## CL 62:1

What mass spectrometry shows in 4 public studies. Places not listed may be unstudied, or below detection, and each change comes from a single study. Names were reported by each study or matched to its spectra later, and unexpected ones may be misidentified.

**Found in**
  GSC 8-11 cells (Homo sapiens)  1 study
  BT-549 cells (Homo sapiens)  1 study
  cultured cells (Mycoplasma mycoides)  1 study
  cultured cells (Streptococcus pyogenes)  1 study

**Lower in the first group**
  FabT mutant vs wild type, grown in THY [Streptococcus pyogenes M28PF1 cultures in THY medium]: 2.9x (n=4)
  FabT mutant vs wild type, grown in THY-Tween [Streptococcus pyogenes M28PF1 cultures in THY-Tween medium]: 4.8x (n=4)